## LAP3 (Leucine aminopeptidase 3), Chlorocebus sabaeus

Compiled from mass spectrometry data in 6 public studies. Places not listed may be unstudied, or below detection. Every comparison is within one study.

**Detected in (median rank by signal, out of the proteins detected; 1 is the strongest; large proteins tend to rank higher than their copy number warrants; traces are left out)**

* COS-7 cells; #340 of 7900 (1 study)
* Vero E6 cells (Chlorocebus sabaeus with Severe acute respiratory syndrome coronavirus 2); #430 of 4300 (5 studies, 210 to 800)
* Vero E6 cells; #940 of 5100 (2 studies, 260 to 1600)